Mus musculus Uba3, NEDD8-activating enzyme E1 catalytic subunit (entries 1 to 161 of 322)

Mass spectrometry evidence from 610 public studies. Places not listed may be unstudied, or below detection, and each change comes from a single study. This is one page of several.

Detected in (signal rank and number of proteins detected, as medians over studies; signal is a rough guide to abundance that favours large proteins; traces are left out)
round spermatids	#730 of 6100 (2 studies, 540 to 930)
cortical neurons (Mus musculus with West Nile virus)	#740 of 4800 (1 study)
midbrain	#810 of 5100 (1 study)
B16-F10 cells	#1000 of 7400 (1 study)
lung fibroblasts	#1000 of 7100 (1 study)
testis	#860 of 5200 (9 studies, middle half 730 to 1100)
iKras PDAC cells	#880 of 5100 (1 study)
nucleus pulposus	#840 of 4300 (1 study)
E0771 cells	#1000 of 6000 (1 study)
peripheral nerve	#760 of 2900 (1 study)
embryo head	#1300 of 7400 (1 study)
retinal progenitor cells	#1000 of 4700 (1 study)
late 2-cell embryo	#1100 of 5200 (2 studies, 930 to 1300)
neural retina	#1200 of 6200 (2 studies, 1100 to 1300)
spermatocytes	#1300 of 7000 (1 study)
LM3 cells	#1200 of 5800 (1 study)
thalamus	#1500 of 8800 (1 study)
pluripotent stem cells	#1300 of 7000 (1 study)
gastruloids	#1100 of 5000 (1 study)
dentate gyrus	#1100 of 4700 (1 study)
small cell lung cancer cells	#1200 of 5700 (1 study)
activated CD4+ T cells	#1100 of 4600 (2 studies, 940 to 1300)
GT1-7 cells	#1000 of 3700 (1 study)
cortex	#1100 of 4200 (3 studies, 1100 to 1600)
aorta	#1100 of 4600 (2 studies, 1100 to 1200)
rod photoreceptors	#550 of 1100 (1 study)
B16 cells	#1300 of 5600 (1 study)
lung adenocarcinoma cells	#1300 of 5500 (1 study)
tenocytes	#1400 of 6200 (1 study)
spinal cord neural stem cells	#1300 of 5400 (1 study)
AML12 cells	#1100 of 4100 (3 studies, 750 to 1900)
head	#1300 of 5800 (1 study)
thymus	#1600 of 7800 (3 studies, 1500 to 1800)
Pfa1 cells	#1100 of 4100 (1 study)
lens fiber cells	#860 of 2300 (1 study)
MIN6 cells	#1400 of 5600 (2 studies, 720 to 2000)
embryonic fibroblasts	#1300 of 5300 (24 studies, middle half 1200 to 1800)
cortical astrocytes	#1500 of 6500 (1 study)
spinal cord stem cell cultures	#1300 of 4900 (1 study)
mIMCD-3 cells	#1300 of 5100 (2 studies, 1200 to 1400)
anterior presomitic mesoderm	#1600 of 7500 (1 study)
Hepa 1-6 cells	#1400 of 6100 (2 studies, 790 to 2100)
neocortex	#1300 of 5100 (1 study)
posterior presomitic mesoderm	#1600 of 7400 (1 study)
somites	#1600 of 7500 (1 study)
pericytes	#1300 of 5000 (1 study)
pancreatic epithelial cells	#1400 of 5400 (1 study)
late 1-cell embryo	#1400 of 5200 (2 studies, 1200 to 1500)
muscle-tendon junction	#1100 of 3400 (1 study)
intestinal organoids	#1400 of 5300 (2 studies, 650 to 2100)
liver endothelial cells	#1200 of 4100 (1 study)
LLC cells	#1400 of 5500 (1 study)
tibialis anterior muscle	#1100 of 3000 (1 study)
cortical thymic epithelial cells	#1100 of 2900 (1 study)
C2C12 cells	#1500 of 6100 (2 studies, 1000 to 2000)
muscle	#1200 of 3500 (2 studies, 840 to 1500)
cerebellum	#1300 of 4500 (10 studies, middle half 1200 to 1600)
cancer-associated fibroblasts	#1500 of 5500 (1 study)
nucleus accumbens	#1400 of 5400 (1 study)
subcutaneous adipose tissue	#1600 of 6200 (2 studies, 1100 to 2000)
reticulocytes	#990 of 2500 (1 study)
kidney glomerulus	#1900 of 8800 (1 study)
CGR8 cells	#1600 of 6000 (1 study)
muscle stem cells	#1500 of 5900 (2 studies, 1200 to 1800)
NSC-34 cells	#1600 of 6300 (1 study)
soleus muscle	#1400 of 4500 (6 studies, 410 to 1700)
neural progenitor cells	#1400 of 4600 (2 studies, 1100 to 1700)
Pfa1 embryonic fibroblasts	#1100 of 2800 (1 study)
frontal cortex	#1500 of 5400 (2 studies, 920 to 2000)
primary neurons	#1900 of 9200 (1 study)
spleen T cells	#1200 of 3300 (1 study)
NCU10K cells	#1200 of 3600 (1 study)
retina	#1100 of 3000 (14 studies, middle half 980 to 1300)
prefrontal cortex	#1500 of 5600 (4 studies, 1100 to 2000)
glomeruli	#2000 of 9700 (1 study)
blastocyst	#1400 of 4400 (3 studies, 970 to 1600)
colon epithelial cells	#1700 of 6800 (3 studies, 1000 to 2800)
cardiac outflow tract	#1600 of 6200 (1 study)
brainstem	#1500 of 5000 (2 studies, 1000 to 1900)
4-cell embryo	#1200 of 3600 (2 studies, 1200 to 1300)
MII oocytes	#1500 of 5200 (3 studies, 1500 to 1600)
T-cell blasts	#1300 of 4100 (1 study)
skin fibroblasts	#1500 of 5400 (1 study)
ML-1 cells	#1700 of 7000 (1 study)
N9 microglia	#1700 of 6300 (1 study)
olfactory bulb	#1300 of 3600 (3 studies, 1000 to 2500)
MutuDC cells	#1700 of 6400 (1 study)
KPK cells	#1300 of 3700 (1 study)
lens	#1200 of 3100 (2 studies, 1100 to 1300)
right ventricle	#1500 of 4900 (3 studies, 1400 to 1900)
rectus femoris muscle	#1100 of 2700 (1 study)
corpus callosum	#1500 of 5100 (2 studies, 1400 to 1700)
8-cell embryo	#1300 of 3900 (2 studies, 1300 to 1400)
embryonic stem cells	#1500 of 5000 (24 studies, middle half 1200 to 1800)
kidney medullary cells	#1400 of 4200 (1 study)
mammary tumor cells	#1100 of 2700 (1 study)
diaphragm	#1700 of 6100 (1 study)
spinal cord	#1200 of 3300 (5 studies, 1000 to 1900)
NIH-3T3 cells	#1400 of 4300 (7 studies, 720 to 2500)
neuroblastoma tumor	#2000 of 8200 (2 studies, 1200 to 2800)
spermatogonia	#1700 of 5900 (2 studies, 1600 to 1800)
bEnd.3 cells	#1600 of 5300 (2 studies, 1500 to 1700)
cytotoxic T cells	#1800 of 6600 (5 studies, 1500 to 2000)
CLU177 cells	#1500 of 4100 (1 study)
fibroblasts	#1800 of 6400 (2 studies, 1500 to 2100)
alveolar type 2 cells	#1400 of 3700 (1 study)
CD8+ T cells	#1900 of 6600 (13 studies, middle half 1500 to 2000)
embryonic cerebral cortex	#1800 of 6200 (2 studies, 1300 to 2300)
skeletal muscle	#1400 of 3600 (13 studies, middle half 1100 to 1800)
forebrain	#2000 of 7600 (1 study)
podocytes	#1700 of 5500 (2 studies, 1600 to 1900)
ovary	#1900 of 6900 (2 studies, 1800 to 2100)
naive CD4+ T cells	#1500 of 3800 (3 studies, 1100 to 1900)
B cells	#1900 of 6800 (2 studies, 1600 to 2200)
hippocampal graft (Homo sapiens with Mus musculus)	#2100 of 7600 (1 study)
cortical cultures	#1500 of 4200 (1 study)
heart left ventricle	#1500 of 4200 (5 studies, 680 to 2000)
thoracic aorta	#2100 of 7900 (1 study)
cerebral cortex	#1700 of 5000 (13 studies, middle half 1300 to 2000)
morula	#1600 of 4300 (2 studies, 1400 to 1800)
hypothalamus	#1700 of 5000 (8 studies, middle half 1600 to 2200)
Ba/F3 cells	#1700 of 4900 (3 studies, 1400 to 2500)
glomerulus	#1900 of 6100 (3 studies, 1200 to 3700)
lung tumor	#1700 of 5000 (2 studies, 1700 to 1800)
forebrain excitatory neurons	#1700 of 4700 (1 study)
striatum	#1800 of 5400 (8 studies, middle half 1300 to 2100)
hippocampus	#1600 of 4500 (37 studies, middle half 1400 to 2100)
submandibular gland	#1500 of 3900 (1 study)
embryo	#1800 of 5400 (2 studies, 1600 to 2000)
2-cell embryo	#1200 of 2200 (1 study)
lymph node T cells	#2100 of 7000 (1 study)
cortical cultures (Mus musculus with Human alphaherpesvirus 1)	#1600 of 4100 (1 study)
preMegE bone marrow progenitors	#1600 of 4200 (1 study)
bone marrow-derived macrophages	#2000 of 6100 (9 studies, middle half 1600 to 2100)
preCFU-E bone marrow progenitors	#1700 of 4400 (1 study)
heart	#1700 of 4400 (25 studies, middle half 1400 to 2100)
3T3-L1 adipocytes	#1400 of 3000 (1 study)
reprogrammed hepatocytes	#1600 of 3800 (1 study)
left ventricle	#1800 of 4800 (5 studies, 660 to 2000)
cortical neurons	#1900 of 5500 (7 studies, 950 to 2700)
microglia	#2000 of 6000 (9 studies, middle half 1700 to 2500)
left atrium	#1900 of 5300 (2 studies, 1500 to 2200)
CD4+ T cells	#2100 of 7100 (7 studies, 1500 to 2300)
Th17 cells	#1700 of 4600 (2 studies, 1400 to 2100)
pancreatic islets	#2200 of 7200 (4 studies, 1900 to 2600)
liver sinusoidal endothelial cells	#2100 of 6500 (1 study)
cecum	#1700 of 4200 (1 study)
pancreatic cancer cells	#2200 of 7100 (1 study)
calvarial osteoblasts	#1800 of 4800 (1 study)
tendon	#1400 of 3000 (2 studies, 470 to 2400)
brain	#1900 of 5200 (40 studies, middle half 1500 to 2100)
MEF cells	#1900 of 5100 (1 study)
natural killer cells	#1800 of 4600 (2 studies, 1600 to 2000)
cultured microglia	#2200 of 7000 (1 study)
granulosa cells	#1500 of 3200 (1 study)
C2C12 myotubes	#1600 of 3700 (4 studies, 1300 to 2400)
neural stem cells	#1700 of 4000 (3 studies, 1400 to 1700)
muscle satellite cells	#1400 of 2700 (1 study)
blood progenitor cells	#2400 of 8300 (1 study)
glomerular endothelial cells	#1700 of 4000 (1 study)
sublingual gland	#1700 of 3900 (1 study)